== Proteins co-purifying with FLAG-tagged L444P glucocerebrosidase from human HEK293 Flp-In T-REx cells (rows 1–269 of 538) ==

L444P is a severe glucocerebrosidase (GBA1) mutation that destabilises the enzyme and causes neuronopathic Gaucher disease; carriers also have a raised risk of Parkinson's disease. The tagged mutant enzyme was induced with doxycycline in human HEK293 Flp-In T-REx cells and isolated by anti-FLAG immunoprecipitation, against pull-downs from empty-vector cells.

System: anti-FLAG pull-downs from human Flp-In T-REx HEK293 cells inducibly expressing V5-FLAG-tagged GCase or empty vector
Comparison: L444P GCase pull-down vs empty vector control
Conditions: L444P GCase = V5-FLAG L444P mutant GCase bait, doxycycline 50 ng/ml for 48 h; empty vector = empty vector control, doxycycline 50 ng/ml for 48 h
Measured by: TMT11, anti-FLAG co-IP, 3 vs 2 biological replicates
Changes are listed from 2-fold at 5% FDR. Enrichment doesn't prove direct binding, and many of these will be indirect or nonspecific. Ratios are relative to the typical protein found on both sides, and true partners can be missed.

Of 2310 proteins tested, 538 were enriched.

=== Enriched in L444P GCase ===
Nicastrin (NCSTN)	110×, 3/3 agree
DnaJ homolog subfamily A member 3, mitochondrial (DNAJA3)	40×, 3/3 agree
Chitobiosyldiphosphodolichol beta-mannosyltransferase (ALG1)	40×, 3/3 agree
DnaJ homolog subfamily C member 3 (DNAJC3)	39×, 3/3 agree
Glycoprotein endo-alpha-1,2-mannosidase-like protein (MANEAL)	31×, 3/3 agree
CAAX prenyl protease 2 (RCE1)	26×, 3/3 agree
Protein FAM69B (FAM69B)	20×, 3/3 agree
Protein OS-9 (OS9)	20×, 3/3 agree
Squalene synthase (FDFT1)	19×, 3/3 agree
1-phosphatidylinositol 4,5-bisphosphate phosphodiesterase eta-1 (PLCH1)	19×, 3/3 agree
Neutral amino acid transporter B(0) (SLC1A5)	18×, 3/3 agree
Large neutral amino acids transporter small subunit 1 (SLC7A5)	17×, 3/3 agree
Mitochondrial import inner membrane translocase subunit Tim23 (TIMM23)	17×, 3/3 agree
DnaJ homolog subfamily C member 25 (DNAJC25)	15×, 3/3 agree
Mitotic spindle assembly checkpoint protein MAD2A (MAD2L1)	15×, 3/3 agree
NADH dehydrogenase [ubiquinone] 1 alpha subcomplex subunit 10, mitochondrial (NDUFA10)	15×, 3/3 agree
Excitatory amino acid transporter 1 (SLC1A3)	14×, 3/3 agree
ATP-binding cassette sub-family B member 6, mitochondrial (ABCB6)	14×, 3/3 agree
Tetratricopeptide repeat protein 13 (TTC13)	14×, 3/3 agree
Kidney mitochondrial carrier protein 1 (SLC25A30)	14×, 3/3 agree
Probable tRNA (uracil-O(2)-)-methyltransferase (TRMT44)	13×, 3/3 agree
Serine/threonine-protein kinase Nek6 (NEK6)	13×, 3/3 agree
Exportin-T (XPOT)	13×, 3/3 agree
Ectonucleoside triphosphate diphosphohydrolase 6 (ENTPD6)	12×, 3/3 agree
Ribosomal biogenesis protein LAS1L (LAS1L)	12×, 3/3 agree
DBH-like monooxygenase protein 1 (MOXD1)	12×, 3/3 agree
Palmitoyl-protein thioesterase 1 (PPT1)	12×, 3/3 agree
tRNA modification GTPase GTPBP3, mitochondrial (GTPBP3)	12×, 3/3 agree
Probable arginine--tRNA ligase, mitochondrial (RARS2)	12×, 3/3 agree
Target of rapamycin complex subunit LST8 (MLST8)	11×, 3/3 agree
Sideroflexin-2 (SFXN2)	11×, 3/3 agree
Calmegin (CLGN)	11×, 3/3 agree
Serine palmitoyltransferase 2 (SPTLC2)	11×, 3/3 agree
Rho-related BTB domain-containing protein 3 (RHOBTB3)	11×, 3/3 agree
Sodium-coupled neutral amino acid transporter 1 (SLC38A1)	11×, 3/3 agree
Sphingomyelin phosphodiesterase 4 (SMPD4)	10×, 3/3 agree
m-AAA protease-interacting protein 1, mitochondrial (MAIP1)	10×, 3/3 agree
5-taurinomethyluridine-[tRNA] synthase subunit MTO1, mitochondrial (MTO1)	9.9×, 3/3 agree
Delta(24)-sterol reductase (DHCR24)	9.3×, 3/3 agree
Alpha-N-acetylglucosaminidase (NAGLU)	9.3×, 3/3 agree
Sentrin-specific protease 1 (SENP1)	9.3×, 3/3 agree
Stromal cell-derived factor 2 (SDF2)	9.2×, 3/3 agree
ER lumen protein-retaining receptor (KDELR1)	9.1×, 3/3 agree
Matrix metalloproteinase-15 (MMP15)	9.1×, 3/3 agree
Diacylglycerol kinase (DGKE)	9×, 3/3 agree
DnaJ (Hsp40) homolog, subfamily B, member 12, isoform CRA_c (DNAJB12)	8.8×, 3/3 agree
Glycerol kinase (GK)	8.8×, 3/3 agree
NADH dehydrogenase [ubiquinone] 1 alpha subcomplex subunit 9, mitochondrial (NDUFA9)	8.6×, 3/3 agree
Calnexin (CANX)	8.5×, 3/3 agree
Nucleoporin NUP188 (NUP188)	8.3×, 3/3 agree
Protein disulfide-isomerase TMX3 (TMX3)	8.1×, 3/3 agree
Serine/threonine-protein kinase LMTK2 (LMTK2)	8.1×, 3/3 agree
Antigen peptide transporter 2 (TAP2)	7.9×, 3/3 agree
Cytoplasmic dynein 2 light intermediate chain 1 (DYNC2LI1)	7.7×, 3/3 agree
Chondroitin sulfate synthase 2 (CHPF)	7.7×, 3/3 agree
Solute carrier family 25 member 3 (SLC25A3)	7.6×, 3/3 agree
Protein ARV1 (ARV1)	7.6×, 3/3 agree
Alpha-aminoadipic semialdehyde synthase, mitochondrial (AASS)	7.5×, 3/3 agree
U3 small nucleolar RNA-associated protein 6 homolog (UTP6)	7.5×, 3/3 agree
Translocon-associated protein subunit alpha (SSR1)	7.4×, 3/3 agree
Divergent protein kinase domain 2A (DIPK2A)	7.4×, 3/3 agree
Translocating chain-associated membrane protein 1 (TRAM1)	7.3×, 3/3 agree
NADH dehydrogenase [ubiquinone] iron-sulfur protein 2, mitochondrial (NDUFS2)	7.2×, 3/3 agree
Phosphatidylinositol 3-kinase regulatory subunit alpha (PIK3R1)	7.2×, 3/3 agree
UDP-glucose:glycoprotein glucosyltransferase 1 (UGGT1)	7.2×, 3/3 agree
mRNA-decapping enzyme 1B (DCP1B)	7.1×, 3/3 agree
Complex I assembly factor TMEM126B, mitochondrial (TMEM126B)	7.1×, 3/3 agree
Phenylalanine--tRNA ligase alpha subunit (FARSA)	7.1×, 3/3 agree
Very-long-chain enoyl-CoA reductase (TECR)	7.1×, 3/3 agree
DnaJ homolog subfamily A member 2 (DNAJA2)	7×, 3/3 agree
Phosphorylase b kinase regulatory subunit beta (PHKB)	6.9×, 3/3 agree
Protein pelota homolog (PELO)	6.9×, 3/3 agree
YTH domain-containing family protein 2 (YTHDF2)	6.9×, 3/3 agree
RAD50-interacting protein 1 (RINT1)	6.8×, 3/3 agree
Legumain (LGMN)	6.8×, 3/3 agree
Zinc finger MYM-type protein 3 (ZMYM3)	6.8×, 3/3 agree
Phosphatidylinositol-glycan biosynthesis class X protein (PIGX)	6.8×, 3/3 agree
Transport and Golgi organization protein 6 homolog (TANGO6)	6.7×, 3/3 agree
Transmembrane 9 superfamily member (TM9SF1)	6.7×, 3/3 agree
Interleukin-1 receptor-associated kinase 1 (IRAK1)	6.7×, 3/3 agree
Lysosomal acid glucosylceramidase (GBA1)	6.7×, 3/3 agree
Sialate O-acetylesterase (SIAE)	6.6×, 3/3 agree
Adhesion G protein-coupled receptor L2 (ADGRL2)	6.6×, 3/3 agree
Dermatan-sulfate epimerase (DSE)	6.6×, 3/3 agree
RPA-related protein RADX (RADX)	6.6×, 3/3 agree
Stomatin-like protein 1 (STOML1)	6.5×, 3/3 agree
Fatty acyl-CoA reductase 1 (FAR1)	6.5×, 3/3 agree
Fibrillin-2 (FBN2)	6.4×, 3/3 agree
FAD-dependent oxidoreductase domain-containing protein 2 (FOXRED2)	6.4×, 3/3 agree
ADP/ATP translocase 3 (SLC25A6)	6.4×, 3/3 agree
Dolichol-phosphate mannosyltransferase subunit 1 (DPM1)	6.4×, 3/3 agree
Glutamate dehydrogenase 1, mitochondrial (GLUD1)	6.3×, 3/3 agree
Cochlin (COCH)	6.3×, 3/3 agree
TSC22 domain family protein 3 (TSC22D3)	6.3×, 3/3 agree
Dolichyl-diphosphooligosaccharide--protein glycosyltransferase subunit 2 (RPN2)	6.2×, 3/3 agree
Mitochondrial import inner membrane translocase subunit TIM50 (TIMM50)	6.2×, 3/3 agree
Mitochondrial thiamine pyrophosphate carrier (SLC25A19)	6.1×, 3/3 agree
Transmembrane protein 263 (TMEM263)	6×, 3/3 agree
Protein disulfide-isomerase A4 (PDIA4)	6×, 3/3 agree
Nidogen-2 (NID2)	5.9×, 3/3 agree
PCI domain-containing protein 2 (PCID2)	5.9×, 3/3 agree
GPI ethanolamine phosphate transferase 2 (PIGG)	5.9×, 3/3 agree
Cell division cycle 7-related protein kinase (CDC7)	5.8×, 3/3 agree
Protein DOP1B (DOP1B)	5.8×, 3/3 agree
Phosphatidylinositol 3-kinase regulatory subunit gamma (PIK3R3)	5.8×, 3/3 agree
Telomere length regulation protein TEL2 homolog (TELO2)	5.8×, 3/3 agree
Disintegrin and metalloproteinase domain-containing protein 15 (ADAM15)	5.8×, 3/3 agree
Peroxisomal biogenesis factor 3 (PEX3)	5.8×, 3/3 agree
Schlafen family member 11 (SLFN11)	5.8×, 3/3 agree
Aurora kinase B (AURKB)	5.8×, 3/3 agree
Mitochondrial glutamate carrier 1 (SLC25A22)	5.7×, 3/3 agree
Growth arrest-specific protein 6 (GAS6)	5.7×, 3/3 agree
Lipid droplet-regulating VLDL assembly factor AUP1 (AUP1)	5.7×, 3/3 agree
Ras GTPase-activating-like protein IQGAP3 (IQGAP3)	5.7×, 3/3 agree
RNA polymerase II-associated protein 1 (RPAP1)	5.7×, 3/3 agree
Mitochondrial 2-oxodicarboxylate carrier (SLC25A21)	5.6×, 3/3 agree
Protein SERAC1 (SERAC1)	5.6×, 3/3 agree
IQ calmodulin-binding motif-containing protein 1 (IQCB1)	5.6×, 3/3 agree
Mitochondrial Rho GTPase 2 (RHOT2)	5.6×, 3/3 agree
Patatin-like phospholipase domain-containing protein 6 (PNPLA6)	5.6×, 3/3 agree
Tyrosine-protein kinase receptor (IGF1R)	5.6×, 3/3 agree
Zinc finger MYM-type protein 2 (ZMYM2)	5.5×, 3/3 agree
ATP synthase F(1) complex subunit gamma, mitochondrial (ATP5F1C)	5.5×, 3/3 agree
NADH dehydrogenase [ubiquinone] iron-sulfur protein 7, mitochondrial (NDUFS7)	5.5×, 3/3 agree
Chromobox protein homolog 2 (CBX2)	5.5×, 3/3 agree
Importin-13 (IPO13)	5.5×, 3/3 agree
DnaJ homolog subfamily B member 11 (DNAJB11)	5.4×, 3/3 agree
Phosphatidylserine synthase 2 (PTDSS2)	5.4×, 3/3 agree
Epoxide hydrolase 4 (EPHX4)	5.4×, 3/3 agree
Phosphatidylglycerophosphatase and protein-tyrosine phosphatase 1 (PTPMT1)	5.4×, 3/3 agree
[Pyruvate dehydrogenase (acetyl-transferring)] kinase isozyme 1, mitochondrial (PDK1)	5.4×, 3/3 agree
Glutaminyl-peptide cyclotransferase-like protein (QPCTL)	5.4×, 3/3 agree
Prolyl 4-hydroxylase subunit alpha-1 (P4HA1)	5.4×, 3/3 agree
2',3'-cyclic-nucleotide 3'-phosphodiesterase (CNP)	5.4×, 3/3 agree
ADP/ATP translocase 1 (SLC25A4)	5.4×, 3/3 agree
[Pyruvate dehydrogenase (acetyl-transferring)] kinase isozyme 3, mitochondrial (PDK3)	5.4×, 3/3 agree
GPI-N-acetylgalactosamine transferase PGAP4 (PGAP4)	5.3×, 3/3 agree
Tubulin beta-6 chain (TUBB6)	5.3×, 3/3 agree
Dual E2 ubiquitin-conjugating enzyme/E3 ubiquitin-protein ligase BIRC6 (BIRC6)	5.2×, 3/3 agree
Mitochondrial import inner membrane translocase subunit Tim21 (TIMM21)	5.2×, 3/3 agree
HEAT repeat-containing protein 6 (HEATR6)	5.2×, 3/3 agree
DnaJ homolog subfamily A member 1 (DNAJA1)	5.2×, 3/3 agree
Small G protein signaling modulator 3 (SGSM3)	5.1×, 3/3 agree
Protein SYNJ2BP-COX16 (SYNJ2BP)	5.1×, 3/3 agree
Queuine tRNA-ribosyltransferase accessory subunit 2 (QTRT2)	5.1×, 3/3 agree
Desmocollin-2 (DSC2)	5.1×, 3/3 agree
Extended synaptotagmin-2 (ESYT2)	5.1×, 3/3 agree
Zinc finger MYM-type protein 1 (ZMYM1)	5.1×, 3/3 agree
A disintegrin and metalloproteinase with thrombospondin motifs 1 (ADAMTS1)	5×, 3/3 agree
Vacuolar protein sorting-associated protein 51 homolog (VPS51)	5×, 3/3 agree
Unhealthy ribosome biogenesis protein 2 homolog (URB2)	4.9×, 3/3 agree
Alpha/beta hydrolase domain-containing protein 17C (ABHD17C)	4.9×, 3/3 agree
Beta-glucuronidase (GUSB)	4.9×, 3/3 agree
GTP-binding protein 2 (GTPBP2)	4.9×, 3/3 agree
Deoxynucleoside triphosphate triphosphohydrolase SAMHD1 (SAMHD1)	4.9×, 3/3 agree
Solute carrier family 25 member 33 (SLC25A33)	4.8×, 3/3 agree
Cancer-related nucleoside-triphosphatase (NTPCR)	4.8×, 3/3 agree
Glycosaminoglycan xylosylkinase (FAM20B)	4.8×, 3/3 agree
Atypical kinase COQ8A, mitochondrial (COQ8A)	4.8×, 3/3 agree
Centromere/kinetochore protein zw10 homolog (ZW10)	4.8×, 3/3 agree
Fanconi anemia group I protein (FANCI)	4.8×, 3/3 agree
Insulin receptor substrate 4 (IRS4)	4.7×, 3/3 agree
Threonylcarbamoyladenosine tRNA methylthiotransferase (CDKAL1)	4.7×, 3/3 agree
Mitochondrial inner membrane protein OXA1L (OXA1L)	4.7×, 3/3 agree
vesicle-fusing ATPase (I3L4J1)	4.6×, 3/3 agree
Endoplasmic reticulum lectin 1 (ERLEC1)	4.6×, 3/3 agree
Amyloid beta A4 precursor protein-binding family B member 1 (APBB1)	4.6×, 3/3 agree
Integral membrane protein 2C (ITM2C)	4.6×, 3/3 agree
Cell division control protein 45 homolog (CDC45)	4.6×, 3/3 agree
HEAT repeat-containing protein 1 (HEATR1)	4.5×, 3/3 agree
Very-long-chain 3-oxoacyl-CoA reductase (HSD17B12)	4.5×, 3/3 agree
Sterol regulatory element-binding protein 2 (SREBF2)	4.5×, 3/3 agree
Germinal-center associated nuclear protein (MCM3AP)	4.5×, 3/3 agree
Superkiller complex protein 2 (SKIC2)	4.5×, 3/3 agree
Protein transport protein Sec61 subunit alpha isoform 2 (SEC61A2)	4.5×, 3/3 agree
Phosphorylase b kinase regulatory subunit alpha, skeletal muscle isoform (PHKA1)	4.5×, 3/3 agree
Nuclear pore membrane glycoprotein 210 (NUP210)	4.5×, 3/3 agree
Cytosolic 5'-nucleotidase 3A (NT5C3A)	4.4×, 3/3 agree
DNA polymerase delta subunit 3 (POLD3)	4.4×, 3/3 agree
Kelch-like protein 26 (KLHL26)	4.4×, 3/3 agree
RNA binding protein fox-1 homolog 2 (RBFOX2)	4.4×, 3/3 agree
Small ribosomal subunit protein uS12m (MRPS12)	4.4×, 3/3 agree
PAT complex subunit CCDC47 (CCDC47)	4.4×, 3/3 agree
mRNA-capping enzyme (RNGTT)	4.4×, 3/3 agree
Phosphatidylinositol 3-kinase regulatory subunit beta (PIK3R2)	4.4×, 3/3 agree
Glutaryl-CoA dehydrogenase, mitochondrial (GCDH)	4.4×, 3/3 agree
Dolichyl-diphosphooligosaccharide--protein glycosyltransferase subunit STT3A (STT3A)	4.3×, 3/3 agree
Serine-protein kinase ATM (ATM)	4.3×, 3/3 agree
Cisplatin resistance related protein CRR9p, isoform CRA_c (CLPTM1L)	4.3×, 3/3 agree
General transcription and DNA repair factor IIH helicase subunit XPD (ERCC2)	4.2×, 3/3 agree
Fanconi anemia group D2 protein (FANCD2)	4.2×, 3/3 agree
Large ribosomal subunit protein eL38 (RPL38)	4.2×, 3/3 agree
Adhesion G-protein coupled receptor V1 (ADGRV1)	4.2×, 3/3 agree
Apoptosis-inducing factor 1, mitochondrial (AIFM1)	4.2×, 3/3 agree
Endoplasmic reticulum chaperone BiP (HSPA5)	4.2×, 3/3 agree
FAST kinase domain-containing protein 1, mitochondrial (FASTKD1)	4.2×, 3/3 agree
cAMP and cAMP-inhibited cGMP 3',5'-cyclic phosphodiesterase 10A (PDE10A)	4.2×, 3/3 agree
Serine/threonine-protein kinase D2 (PRKD2)	4.2×, 3/3 agree
Zinc finger protein 655 (ZNF655)	4.1×, 3/3 agree
Reticulocalbin-2 (RCN2)	4.1×, 3/3 agree
DnaJ homolog subfamily C member 16 (DNAJC16)	4.1×, 3/3 agree
Brain mitochondrial carrier protein 1 (SLC25A14)	4.1×, 3/3 agree
Solute carrier family 35 member F6 (SLC35F6)	4.1×, 3/3 agree
Nuclear pore complex protein Nup133 (NUP133)	4.1×, 3/3 agree
MAP7 domain-containing protein 3 (MAP7D3)	4.1×, 3/3 agree
Lysine-specific histone demethylase 1A (KDM1A)	4×, 3/3 agree
Protein transport protein Sec61 subunit alpha isoform 1 (SEC61A1)	4×, 3/3 agree
Rho guanine nucleotide exchange factor 40 (ARHGEF40)	4×, 3/3 agree
Neuron navigator 1 (NAV1)	4×, 3/3 agree
Nodal modulator 3 (NOMO3)	4×, 3/3 agree
DEP domain-containing protein 1B (DEPDC1B)	4×, 3/3 agree
Transmembrane protein 181 (TMEM181)	4×, 3/3 agree
Calcium/calmodulin-dependent protein kinase type II subunit gamma (CAMK2G)	4×, 3/3 agree
tRNA-splicing endonuclease subunit Sen34 (TSEN34)	4×, 3/3 agree
DNA mismatch repair protein Msh6 (MSH6)	4×, 3/3 agree
DnaJ homolog subfamily C member 10 (DNAJC10)	4×, 3/3 agree
Transmembrane protein 177 (TMEM177)	4×, 3/3 agree
PMS1 protein homolog 1 (PMS1)	4×, 3/3 agree
Galectin-3-binding protein (LGALS3BP)	4×, 3/3 agree
Protein disulfide-isomerase (P4HB)	3.9×, 3/3 agree
Electrogenic aspartate/glutamate antiporter SLC25A13, mitochondrial (SLC25A13)	3.9×, 3/3 agree
Metal transporter CNNM3 (CNNM3)	3.9×, 3/3 agree
HCG1643764, isoform CRA_b (ZNF574)	3.9×, 3/3 agree
Target of rapamycin complex 2 subunit MAPKAP1 (MAPKAP1)	3.9×, 3/3 agree
Transmembrane protein 161A (TMEM161A)	3.9×, 3/3 agree
Sterile alpha motif domain-containing protein 11 (SAMD11)	3.9×, 3/3 agree
CDGSH iron-sulfur domain-containing protein 3, mitochondrial (CISD3)	3.9×, 3/3 agree
Inositol-3-phosphate synthase 1 (ISYNA1)	3.9×, 3/3 agree
GPI-anchor transamidase component PIGT (PIGT)	3.9×, 3/3 agree
Vacuolar fusion protein CCZ1 homolog B (CCZ1B)	3.9×, 3/3 agree
Baculoviral IAP repeat-containing protein 2 (BIRC2)	3.9×, 3/3 agree
FAST kinase domain-containing protein 3, mitochondrial (FASTKD3)	3.8×, 3/3 agree
NADH dehydrogenase [ubiquinone] 1 alpha subcomplex subunit 13 (NDUFA13)	3.8×, 3/3 agree
Dynein axonemal assembly factor 5 (DNAAF5)	3.8×, 3/3 agree
Lysophospholipid acyltransferase 5 (LPCAT3)	3.8×, 3/3 agree
Intraflagellar transport protein 56 (IFT56)	3.8×, 3/3 agree
Large ribosomal subunit protein uL14 (RPL23)	3.8×, 3/3 agree
Condensin-2 complex subunit D3 (NCAPD3)	3.8×, 3/3 agree
Tetratricopeptide repeat protein 27 (TTC27)	3.8×, 3/3 agree
Ras-related protein Rab-7L1 (RAB29)	3.7×, 3/3 agree
Protein O-linked-mannose beta-1,2-N-acetylglucosaminyltransferase 1 (POMGNT1)	3.7×, 3/3 agree
Lysophosphatidylcholine acyltransferase 2 (LPCAT2)	3.7×, 3/3 agree
Protein NYNRIN (NYNRIN)	3.7×, 3/3 agree
BBSome complex member BBS7 (BBS7)	3.7×, 3/3 agree
Peroxisomal 2,4-dienoyl-CoA reductase [(3E)-enoyl-CoA-producing] (DECR2)	3.7×, 3/3 agree
Serine/threonine-protein phosphatase 6 regulatory subunit 1 (PPP6R1)	3.7×, 3/3 agree
ATPase family gene 2 protein homolog A (AFG2A)	3.7×, 3/3 agree
Mitotic spindle assembly checkpoint protein MAD1 (MAD1L1)	3.7×, 3/3 agree

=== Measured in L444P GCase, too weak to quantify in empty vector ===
MICOS complex subunit MIC13 (MICOS13)	3/3 replicates
Citron Rho-interacting kinase (CIT)	3/3 replicates
Serine/threonine-protein kinase Nek5 (NEK5)	3/3 replicates
Protein-S-isoprenylcysteine O-methyltransferase (ICMT)	3/3 replicates
Regulator of telomere elongation helicase 1 (RTEL1)	3/3 replicates
Serine/threonine-protein kinase RIO3 (RIOK3)	3/3 replicates
N-acetylgalactosaminyltransferase 7 (GALNT7)	3/3 replicates
Anthrax toxin receptor 1 (ANTXR1)	3/3 replicates
Rhomboid domain-containing protein 2 (RHBDD2)	3/3 replicates
Nucleoside diphosphate kinase 3 (NME3)	3/3 replicates
Choline/ethanolaminephosphotransferase 1 (CEPT1)	3/3 replicates
Mitochondrial carnitine/acylcarnitine carrier protein (SLC25A20)	3/3 replicates
Lysosome-associated membrane glycoprotein 2 (LAMP2)	3/3 replicates
Exostosin-like 3 (EXTL3)	3/3 replicates
Epithelial splicing regulatory protein 2 (ESRP2)	3/3 replicates
Trophinin (TRO)	3/3 replicates
Neurexophilin-4 (NXPH4)	3/3 replicates
Junctophilin-1 (JPH1)	3/3 replicates
E3 ubiquitin-protein ligase TTC3 (TTC3)	3/3 replicates
Lysine-specific demethylase 5C (KDM5C)	3/3 replicates
Stearoyl-CoA desaturase 5 (SCD5)	3/3 replicates

The enriched proteins combine ER folding and degradation factors (DNAJC3, OS-9, FKBP8), glycan enzymes (ALG1, MANEAL) and mitochondrial proteins including TIMM23, DNAJA3, NDUFA10, RARS2 and GTPBP3; the lysosomal enzyme PPT1 also co-purifies. Less of this unstable mutant bait is recovered than of the wild-type enzyme, and the near-empty control pull-downs exaggerate enrichment of weak binders.